Pseudomonas aeruginosa Urocanate hydratase (hutU) [Q9HU83]

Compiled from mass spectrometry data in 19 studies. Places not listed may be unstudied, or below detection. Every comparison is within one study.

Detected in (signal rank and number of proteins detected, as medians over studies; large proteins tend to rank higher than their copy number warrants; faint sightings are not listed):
* pellicle biofilm  #35 of 1800 (1 study)
* cultured cells  #480 of 2800 (15 studies, middle half 370 to 850)
* cultured cells (Pseudomonas aeruginosa with Pseudomonas phage phiKZ)  #640 of 3000 (2 studies, 540 to 730)
* cultured cells (Pseudomonas aeruginosa with Pseudomonas phage WCHPA-P1)  #1700 of 3400 (1 study)

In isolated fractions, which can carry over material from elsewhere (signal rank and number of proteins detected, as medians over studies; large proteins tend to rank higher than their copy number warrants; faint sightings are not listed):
* cultured cells, membranes  #820 of 3600 (1 study)

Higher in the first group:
* hydrogen peroxide (2 h) vs untreated 2 h control, in Pseudomonas aeruginosa clinical isolate LESB58 grown in cation-adjusted Mueller-Hinton broth: 1.8× (n=4)
* hydrogen peroxide (2 h) vs untreated 2 h control, in Pseudomonas aeruginosa clinical isolate LESlike1 grown in cation-adjusted Mueller-Hinton broth: 1.7× (n=4)
* 10 h vs 1 h of growth, in Pseudomonas aeruginosa PA14 liquid cultures: 1.9× (n=4)

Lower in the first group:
* 10 µM calprotectin vs untreated, in Pseudomonas aeruginosa PA14 cells grown in metal-replete chemically defined medium: 5.1× (n=5)
* nutrient-replete growth vs 48 h nitrogen starvation, in Pseudomonas aeruginosa UCBPP-PA14 cells in MOPS minimal medium: 7.7× (n=4)
* 3 h vs 1 h of growth, in Pseudomonas aeruginosa PA14 liquid cultures: 3.8× (n=4)
* 6 h vs 1 h of growth, in Pseudomonas aeruginosa PA14 liquid cultures: 2.4× (n=4)